Proteins of human HEK293T cells lysed in guanidine hydrochloride and digested in solution (1 to 343 of 2063)

Human embryonic kidney HEK293T cells grown in serum-supplemented DMEM were lysed in 6 M guanidine hydrochloride, then reduced, alkylated and digested with trypsin in solution. The unenriched peptides were analysed by LC-MS/MS. This was one of several lysis and digestion conditions compared in a study that optimised sample preparation for phosphoproteomics, so the cells themselves were not perturbed.

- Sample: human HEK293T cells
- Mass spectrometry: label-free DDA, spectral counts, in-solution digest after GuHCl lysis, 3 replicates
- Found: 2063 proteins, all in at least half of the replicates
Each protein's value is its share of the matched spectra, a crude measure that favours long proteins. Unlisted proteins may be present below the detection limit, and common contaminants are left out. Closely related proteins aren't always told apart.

FLNA (Filamin-A): 0.62%; EEF2 (Elongation factor 2): 0.54%; MYH9 (Myosin-9): 0.52%; HSPD1 (60 kDa heat shock protein, mitochondrial): 0.51%; TLN1 (Talin-1): 0.5%; HSPA8 (Heat shock cognate 71 kDa protein): 0.49%; HSPA1A (Heat shock 70 kDa protein 1A): 0.46%; PARP1 (Poly [ADP-ribose] polymerase 1): 0.44%; VIM (Vimentin): 0.43%; TUBB (Tubulin beta chain): 0.41%; HSP90AB1 (Heat shock protein HSP 90-beta): 0.4%; HNRNPM (Heterogeneous nuclear ribonucleoprotein M): 0.4%; ENO1 (Alpha-enolase): 0.38%; HSPA9 (Stress-70 protein, mitochondrial): 0.38%; UBA1 (Ubiquitin-like modifier-activating enzyme 1): 0.36%; EEF1A1 (Elongation factor 1-alpha 1): 0.35%; NCL (Nucleolin): 0.35%; PKM (Pyruvate kinase PKM): 0.35%; HSPA4 (Heat shock 70 kDa protein 4): 0.34%.
FLNB (Filamin-B): 0.34%; VCP (Transitional endoplasmic reticulum ATPase): 0.34%; HNRNPK (Heterogeneous nuclear ribonucleoprotein K): 0.33%; HSPA5 (Endoplasmic reticulum chaperone BiP): 0.3%; SPTAN1 (Spectrin alpha chain, non-erythrocytic 1): 0.29%; CCT2 (T-complex protein 1 subunit beta): 0.29%; NASP (Nuclear autoantigenic sperm protein): 0.29%; NPM1 (Nucleophosmin): 0.29%; ALDOA (Fructose-bisphosphate aldolase A): 0.28%; STIP1 (Stress-induced-phosphoprotein 1): 0.28%; KHSRP (Far upstream element-binding protein 2): 0.28%; TUBA1B (Tubulin alpha-1B chain): 0.28%; CCT5 (T-complex protein 1 subunit epsilon): 0.27%; DHX9 (ATP-dependent RNA helicase A): 0.27%; CCT4 (T-complex protein 1 subunit delta): 0.27%; HSPH1 (Heat shock protein 105 kDa): 0.27%; ILF3 (Interleukin enhancer-binding factor 3): 0.27%; RPL4 (Large ribosomal subunit protein uL4): 0.27%; SFPQ (Splicing factor, proline- and glutamine-rich): 0.27%.
FASN (Fatty acid synthase): 0.27%; PGK1 (Phosphoglycerate kinase 1): 0.26%; CCT3 (T-complex protein 1 subunit gamma): 0.26%; GAPDH (Glyceraldehyde-3-phosphate dehydrogenase): 0.26%; HNRNPA2B1 (Heterogeneous nuclear ribonucleoproteins A2/B1): 0.26%; ACTN4 (Alpha-actinin-4): 0.26%; ACTB (Actin, cytoplasmic 1): 0.26%, found in 2 of 3; HSP90B1 (Endoplasmin): 0.25%; HSP90AA1 (Heat shock protein HSP 90-alpha): 0.25%; MATR3 (Matrin-3): 0.25%; HNRNPU (Heterogeneous nuclear ribonucleoprotein U): 0.25%; TPI1 (Triosephosphate isomerase): 0.24%; MYH10 (Myosin-10): 0.24%; NONO (Non-POU domain-containing octamer-binding protein): 0.24%; TRIM28 (Transcription intermediary factor 1-beta): 0.24%; LMNB1 (Lamin-B1): 0.24%; EIF4G1 (Eukaryotic translation initiation factor 4 gamma 1): 0.24%; EPRS1 (Bifunctional glutamate/proline--tRNA ligase): 0.23%; CKB (Creatine kinase B-type): 0.23%.
TCP1 (T-complex protein 1 subunit alpha): 0.23%; EIF3A (Eukaryotic translation initiation factor 3 subunit A): 0.23%; PABPC1 (Polyadenylate-binding protein 1): 0.23%; CCT8 (T-complex protein 1 subunit theta): 0.23%; MAP4 (Microtubule-associated protein 4): 0.22%; MTHFD1 (C-1-tetrahydrofolate synthase, cytoplasmic): 0.22%; P4HB (Protein disulfide-isomerase): 0.22%; ATP5F1B (ATP synthase F(1) complex subunit beta, mitochondrial): 0.22%; H2BC12 (Histone H2B type 1-K): 0.22%; DDX5 (Probable ATP-dependent RNA helicase DDX5): 0.22%; TKT (Transketolase): 0.22%; PDIA3 (Protein disulfide-isomerase A3): 0.22%; AMOT (Angiomotin): 0.21%; SND1 (Staphylococcal nuclease domain-containing protein 1): 0.21%; PLS3 (Plastin-3): 0.21%; XRCC6 (X-ray repair cross-complementing protein 6): 0.21%; RPS3A (Small ribosomal subunit protein eS1): 0.21%; ACLY (ATP-citrate synthase): 0.21%; RPL3 (Large ribosomal subunit protein uL3): 0.21%.
SPTBN1 (Spectrin beta chain, non-erythrocytic 1): 0.21%; TPR (Nucleoprotein TPR): 0.2%; ATP5F1A (ATP synthase F(1) complex subunit alpha, mitochondrial): 0.2%; HNRNPH1 (Heterogeneous nuclear ribonucleoprotein H): 0.2%; HNRNPA1 (Heterogeneous nuclear ribonucleoprotein A1): 0.2%; H4C1 (Histone H4): 0.2%; NUMA1 (Nuclear mitotic apparatus protein 1): 0.2%; PPIA (Peptidyl-prolyl cis-trans isomerase A): 0.2%; PDIA4 (Protein disulfide-isomerase A4): 0.2%; DDX21 (Nucleolar RNA helicase 2): 0.19%; CCT6A (T-complex protein 1 subunit zeta): 0.19%; DYNC1H1 (Cytoplasmic dynein 1 heavy chain 1): 0.19%; SRRM2 (Serine/arginine repetitive matrix protein 2): 0.19%; SERBP1 (SERPINE1 mRNA-binding protein 1): 0.19%; LDHB (L-lactate dehydrogenase B chain): 0.19%; EIF4A1 (Eukaryotic initiation factor 4A-I): 0.19%; RBMX (RNA-binding motif protein, X chromosome): 0.18%; RPL6 (Large ribosomal subunit protein eL6): 0.18%; MDH2 (Malate dehydrogenase, mitochondrial): 0.18%.
XRCC5 (X-ray repair cross-complementing protein 5): 0.18%; CLTC (Clathrin heavy chain 1): 0.18%; SF3B2 (Splicing factor 3B subunit 2): 0.18%; RPL5 (Large ribosomal subunit protein uL18): 0.18%; MCM3 (DNA replication licensing factor MCM3): 0.18%; HNRNPL (Heterogeneous nuclear ribonucleoprotein L): 0.18%; HNRNPD (Heterogeneous nuclear ribonucleoprotein D0): 0.18%; PHGDH (D-3-phosphoglycerate dehydrogenase): 0.18%; CCT7 (T-complex protein 1 subunit eta): 0.17%; RANGAP1 (Ran GTPase-activating protein 1): 0.17%; EZR (Ezrin): 0.17%; DDX3X (ATP-dependent RNA helicase DDX3X): 0.17%; AARS1 (Alanine--tRNA ligase, cytoplasmic): 0.17%; ATIC (Bifunctional purine biosynthesis protein ATIC): 0.17%; YARS1 (Tyrosine--tRNA ligase, cytoplasmic): 0.17%; YWHAE (14-3-3 protein epsilon): 0.17%; HDLBP (Vigilin): 0.17%; PA2G4 (Proliferation-associated protein 2G4): 0.17%; PDCD6IP (Programmed cell death 6-interacting protein): 0.16%.
PRKDC (DNA-dependent protein kinase catalytic subunit): 0.16%; ATP1A1 (Sodium/potassium-transporting ATPase subunit alpha-1): 0.16%; H2AC20 (Histone H2A type 2-C): 0.16%; CSDE1 (Cold shock domain-containing protein E1): 0.16%; IMPDH2 (Inosine-5'-monophosphate dehydrogenase 2): 0.16%; PARK7 (Parkinson disease protein 7): 0.16%; PFN1 (Profilin-1): 0.15%; IGF2BP1 (Insulin-like growth factor 2 mRNA-binding protein 1): 0.15%; RPLP0 (Large ribosomal subunit protein uL10): 0.15%; PAICS (Bifunctional phosphoribosylaminoimidazole carboxylase/phosphoribosylaminoimidazole succinocarboxamide synthetase): 0.15%; HNRNPC (Heterogeneous nuclear ribonucleoproteins C1/C2): 0.15%; G3BP1 (Ras GTPase-activating protein-binding protein 1): 0.15%; PGAM1 (Phosphoglycerate mutase 1): 0.15%; VCL (Vinculin): 0.15%; HSPA4L (Heat shock 70 kDa protein 4L): 0.15%; HNRNPR (Heterogeneous nuclear ribonucleoprotein R): 0.15%; DNAJA1 (DnaJ homolog subfamily A member 1): 0.15%; PCBP1 (Poly(rC)-binding protein 1): 0.14%; PTBP1 (Polypyrimidine tract-binding protein 1): 0.14%.
PDIA6 (Protein disulfide-isomerase A6): 0.14%; TCOF1 (Treacle protein): 0.14%; CKAP5 (Cytoskeleton-associated protein 5): 0.14%; YWHAZ (14-3-3 protein zeta/delta): 0.14%; FUBP1 (Far upstream element-binding protein 1): 0.14%; RPL7A (Large ribosomal subunit protein eL8): 0.14%; HNRNPA3 (Heterogeneous nuclear ribonucleoprotein A3): 0.14%; EIF5A (Eukaryotic translation initiation factor 5A-1): 0.14%; UBAP2L (Ubiquitin-associated protein 2-like): 0.14%; TUFM (Elongation factor Tu, mitochondrial): 0.14%; KHDRBS1 (KH domain-containing, RNA-binding, signal transduction-associated protein 1): 0.14%; SF3B1 (Splicing factor 3B subunit 1): 0.14%; DDX39B (Spliceosome RNA helicase DDX39B): 0.13%; H1-2 (Histone H1.2): 0.13%; NOLC1 (Nucleolar and coiled-body phosphoprotein 1): 0.13%; EEF1D (Elongation factor 1-delta): 0.13%; PRKCSH (Glucosidase 2 subunit beta): 0.13%; YBX1 (Y-box-binding protein 1): 0.13%; SSB (Lupus La protein): 0.13%.
MCM4 (DNA replication licensing factor MCM4): 0.13%; RPS4X (Small ribosomal subunit protein eS4, X isoform): 0.13%; NME2 (Nucleoside diphosphate kinase B): 0.13%; CAPRIN1 (Caprin-1): 0.13%; CANX (Calnexin): 0.13%; GART (Trifunctional purine biosynthetic protein adenosine-3): 0.13%; DDX17 (Probable ATP-dependent RNA helicase DDX17): 0.13%; CALR (Calreticulin): 0.13%; KPNB1 (Importin subunit beta-1): 0.13%; RTCB (RNA-splicing ligase RtcB homolog): 0.13%; RANBP2 (E3 SUMO-protein ligase RanBP2): 0.13%; SMC1A (Structural maintenance of chromosomes protein 1A): 0.13%; KTN1 (Kinectin): 0.12%; GTF2I (General transcription factor II-I): 0.12%; RBM14 (RNA-binding protein 14): 0.12%; EEF1G (Elongation factor 1-gamma): 0.12%; ACAT1 (Acetyl-CoA acetyltransferase, mitochondrial): 0.12%; CFL1 (Cofilin-1): 0.12%; PPP2R1A (Serine/threonine-protein phosphatase 2A 65 kDa regulatory subunit A alpha isoform): 0.12%.
HYOU1 (Hypoxia up-regulated protein 1): 0.12%; RPL8 (Large ribosomal subunit protein uL2): 0.12%; YWHAB (14-3-3 protein beta/alpha): 0.12%; SAFB (Scaffold attachment factor B1): 0.12%; PSMC3 (26S proteasome regulatory subunit 6A): 0.12%; LRPPRC (Leucine-rich PPR motif-containing protein, mitochondrial): 0.12%; SF3A1 (Splicing factor 3A subunit 1): 0.12%; RPL28 (Large ribosomal subunit protein eL28): 0.12%; BTF3 (Transcription factor BTF3): 0.12%; SNRNP200 (U5 small nuclear ribonucleoprotein 200 kDa helicase): 0.12%; MCM2 (DNA replication licensing factor MCM2): 0.12%; PHB1 (Prohibitin 1): 0.12%; BCLAF1 (Bcl-2-associated transcription factor 1): 0.12%; RPL13 (Large ribosomal subunit protein eL13): 0.12%; PCNA (Proliferating cell nuclear antigen): 0.12%; MCM6 (DNA replication licensing factor MCM6): 0.12%; RPS17 (Small ribosomal subunit protein eS17): 0.12%; RPS5 (Small ribosomal subunit protein uS7): 0.12%; TMPO (Lamina-associated polypeptide 2, isoform alpha): 0.11%.
LDHA (L-lactate dehydrogenase A chain): 0.11%; PFAS (Phosphoribosylformylglycinamidine synthase): 0.11%; IRS4 (Insulin receptor substrate 4): 0.11%; SYNCRIP (Heterogeneous nuclear ribonucleoprotein Q): 0.11%; RPL7 (Large ribosomal subunit protein uL30): 0.11%; RUVBL1 (RuvB-like 1): 0.11%; MARS1 (Methionine--tRNA ligase, cytoplasmic): 0.11%; DDX1 (ATP-dependent RNA helicase DDX1): 0.11%; RPN1 (Dolichyl-diphosphooligosaccharide--protein glycosyltransferase subunit 1): 0.11%; RPS8 (Small ribosomal subunit protein eS8): 0.11%; DSP (Desmoplakin): 0.11%; TAGLN2 (Transgelin-2): 0.11%; RPL10 (Large ribosomal subunit protein uL16): 0.11%; ST13 (Hsc70-interacting protein): 0.11%; RARS1 (Arginine--tRNA ligase, cytoplasmic): 0.11%; RPL10A (Large ribosomal subunit protein uL1): 0.11%; GPI (Glucose-6-phosphate isomerase): 0.11%; RPS27A (Ubiquitin-ribosomal protein eS31 fusion protein): 0.11%; PRDX1 (Peroxiredoxin-1): 0.11%.
RUVBL2 (RuvB-like 2): 0.11%; ANXA6 (Annexin A6): 0.11%; EIF4B (Eukaryotic translation initiation factor 4B): 0.11%; AK2 (Adenylate kinase 2, mitochondrial): 0.11%; HMGB1 (High mobility group protein B1): 0.11%; KIF5B (Kinesin-1 heavy chain): 0.1%; RRBP1 (Ribosome-binding protein 1): 0.1%; EEF1B2 (Elongation factor 1-beta): 0.1%; RPS19 (Small ribosomal subunit protein eS19): 0.1%; RPS6 (Small ribosomal subunit protein eS6): 0.1%; DNAJC7 (DnaJ homolog subfamily C member 7): 0.1%; SRSF1 (Serine/arginine-rich splicing factor 1): 0.1%; EIF5B (Eukaryotic translation initiation factor 5B): 0.1%; RPS2 (Small ribosomal subunit protein uS5): 0.1%; SMC2 (Structural maintenance of chromosomes protein 2): 0.1%; EIF3C (Eukaryotic translation initiation factor 3 subunit C): 0.1%; CALM1 (Calmodulin-1): 0.1%; RPS7 (Small ribosomal subunit protein eS7): 0.1%; ANXA5 (Annexin A5): 0.1%.
RPL26 (Large ribosomal subunit protein uL24): 0.098%; IMMT (MICOS complex subunit MIC60): 0.098%; CAP1 (Adenylyl cyclase-associated protein 1): 0.098%; RPS13 (Small ribosomal subunit protein uS15): 0.098%; CDC5L (Cell division cycle 5-like protein): 0.098%; FUS (RNA-binding protein FUS): 0.098%; CKAP4 (Cytoskeleton-associated protein 4): 0.098%; STRAP (Serine-threonine kinase receptor-associated protein): 0.098%; NAP1L1 (Nucleosome assembly protein 1-like 1): 0.098%; PPIB (Peptidyl-prolyl cis-trans isomerase B): 0.098%; RPL17 (Large ribosomal subunit protein uL22): 0.098%; PSMC6 (26S proteasome regulatory subunit 10B): 0.098%; LUC7L2 (Putative RNA-binding protein Luc7-like 2): 0.098%; COPA (Coatomer subunit alpha): 0.096%; HDGF (Hepatoma-derived growth factor): 0.096%; SF1 (Splicing factor 1): 0.096%; PSMD4 (26S proteasome non-ATPase regulatory subunit 4): 0.096%; RBM4 (RNA-binding protein 4): 0.096%; ACIN1 (Apoptotic chromatin condensation inducer in the nucleus): 0.094%.
CTNNA1 (Catenin alpha-1): 0.094%; ARCN1 (Coatomer subunit delta): 0.094%; UBA2 (SUMO-activating enzyme subunit 2): 0.094%; RPS10 (Small ribosomal subunit protein eS10): 0.094%; RPS11 (Small ribosomal subunit protein uS17): 0.094%; H3C1 (Histone H3.1): 0.094%; AIFM1 (Apoptosis-inducing factor 1, mitochondrial): 0.093%; RPS16 (Small ribosomal subunit protein uS9): 0.093%; HCFC1 (Host cell factor 1): 0.093%; RPL14 (Large ribosomal subunit protein eL14): 0.093%; EIF4G2 (Eukaryotic translation initiation factor 4 gamma 2): 0.093%; HUWE1 (E3 ubiquitin-protein ligase HUWE1): 0.093%; PSIP1 (PC4 and SFRS1-interacting protein): 0.093%; RPS3 (Small ribosomal subunit protein uS3): 0.093%; SUPT16H (FACT complex subunit SPT16): 0.091%; RCC1 (Regulator of chromosome condensation): 0.091%; ANP32A (Acidic leucine-rich nuclear phosphoprotein 32 family member A): 0.091%; EIF2S2 (Eukaryotic translation initiation factor 2 subunit 2): 0.091%; LRRC59 (Leucine-rich repeat-containing protein 59): 0.091%.
PUF60 (Poly(U)-binding-splicing factor PUF60): 0.091%; FEN1 (Flap endonuclease 1): 0.091%; ADAR (Double-stranded RNA-specific adenosine deaminase): 0.091%; FKBP4 (Peptidyl-prolyl cis-trans isomerase FKBP4): 0.091%; TXNDC5 (Thioredoxin domain-containing protein 5): 0.091%; IPO5 (Importin-5): 0.091%; RPL9 (Large ribosomal subunit protein uL6): 0.091%; TRAP1 (Heat shock protein 75 kDa, mitochondrial): 0.089%; CHD4 (Chromodomain-helicase-DNA-binding protein 4): 0.089%; PPM1G (Protein phosphatase 1G): 0.089%; PSMC4 (26S proteasome regulatory subunit 6B): 0.089%; ILF2 (Interleukin enhancer-binding factor 2): 0.088%; GMPS (GMP synthase [glutamine-hydrolyzing]): 0.088%; MDC1 (Mediator of DNA damage checkpoint protein 1): 0.087%; SHMT2 (Serine hydroxymethyltransferase, mitochondrial): 0.087%; NUP50 (Nuclear pore complex protein Nup50): 0.087%; CTTN (Src substrate cortactin): 0.087%; STOML2 (Stomatin-like protein 2, mitochondrial): 0.086%; SRSF9 (Serine/arginine-rich splicing factor 9): 0.086%.
ELAVL1 (ELAV-like protein 1): 0.086%; ACO2 (Aconitate hydratase, mitochondrial): 0.086%; GARS1 (Glycine--tRNA ligase): 0.086%; DLD (Dihydrolipoyl dehydrogenase, mitochondrial): 0.086%; HNRNPDL (Heterogeneous nuclear ribonucleoprotein D-like): 0.086%; PLIN3 (Perilipin-3): 0.084%; EIF3D (Eukaryotic translation initiation factor 3 subunit D): 0.084%; PRRC2C (Protein PRRC2C): 0.084%; NSUN2 (RNA cytosine C(5)-methyltransferase NSUN2): 0.084%; DBNL (Drebrin-like protein): 0.084%; FKBP3 (Peptidyl-prolyl cis-trans isomerase FKBP3): 0.084%; EIF4H (Eukaryotic translation initiation factor 4H): 0.084%; RPS18 (Small ribosomal subunit protein uS13): 0.084%; EFTUD2 (116 kDa U5 small nuclear ribonucleoprotein component): 0.084%; NAA15 (N-alpha-acetyltransferase 15, NatA auxiliary subunit): 0.084%; TXN (Thioredoxin): 0.083%; RAN (GTP-binding nuclear protein Ran): 0.082%; RPLP2 (Large ribosomal subunit protein P2): 0.082%; RPL23A (Large ribosomal subunit protein uL23): 0.081%.
EIF4A3 (Eukaryotic initiation factor 4A-III): 0.081%; MCM7 (DNA replication licensing factor MCM7): 0.081%; TARS1 (Threonine--tRNA ligase 1, cytoplasmic): 0.081%; RBBP4 (Histone-binding protein RBBP4): 0.081%; SF3A3 (Splicing factor 3A subunit 3): 0.081%; RHOA (Transforming protein RhoA): 0.081%; NOP56 (Nucleolar protein 56): 0.081%; DUT (Deoxyuridine 5'-triphosphate nucleotidohydrolase, mitochondrial): 0.081%; GCN1 (Stalled ribosome sensor GCN1): 0.081%; PES1 (Pescadillo homolog): 0.081%; NPEPPS (Puromycin-sensitive aminopeptidase): 0.08%; SRSF6 (Serine/arginine-rich splicing factor 6): 0.08%; EDC4 (Enhancer of mRNA-decapping protein 4): 0.079%; CLIC1 (Chloride intracellular channel protein 1): 0.079%; RPS12 (Small ribosomal subunit protein eS12): 0.079%; DCTN2 (Dynactin subunit 2): 0.079%; MARCKS (Myristoylated alanine-rich C-kinase substrate): 0.079%; GLOD4 (Glyoxalase domain-containing protein 4): 0.079%; STMN1 (Stathmin): 0.079%.
EIF5 (Eukaryotic translation initiation factor 5): 0.079%; GANAB (Neutral alpha-glucosidase AB): 0.079%; PNN (Pinin): 0.079%; CAND1 (Cullin-associated NEDD8-dissociated protein 1): 0.078%; PSAT1 (Phosphoserine aminotransferase): 0.077%; SSRP1 (FACT complex subunit SSRP1): 0.077%; KPNA2 (Importin subunit alpha-1): 0.077%; PEBP1 (Phosphatidylethanolamine-binding protein 1): 0.077%; STAU1 (Double-stranded RNA-binding protein Staufen homolog 1): 0.077%; TOP2A (DNA topoisomerase 2-alpha): 0.077%; RSL1D1 (Ribosomal L1 domain-containing protein 1): 0.077%; AHCY (Adenosylhomocysteinase): 0.077%; RPS14 (Small ribosomal subunit protein uS11): 0.077%; GSTP1 (Glutathione S-transferase P): 0.077%; RACK1 (Small ribosomal subunit protein RACK1): 0.077%; MKI67 (Proliferation marker protein Ki-67): 0.077%; UCHL1 (Ubiquitin carboxyl-terminal hydrolase isozyme L1): 0.077%; CSTF2 (Cleavage stimulation factor subunit 2): 0.076%; RPL21 (Large ribosomal subunit protein eL21): 0.076%.
RPL23 (Large ribosomal subunit protein uL14): 0.076%.

Cytoskeletal proteins (filamin A and B, talin-1, non-muscle myosin-9 and -10, vimentin, tubulins) sit alongside chaperones (HSP70 family members, HSP90, HSP60 and the CCT chaperonin subunits), translation elongation factors and glycolytic enzymes at the top, as expected for a whole-cell lysate of a fast-growing line. Spectral counting tends to favour long proteins, which partly explains why very large proteins such as filamin A and myosin-9 rank above smaller but highly abundant ones like GAPDH and actin.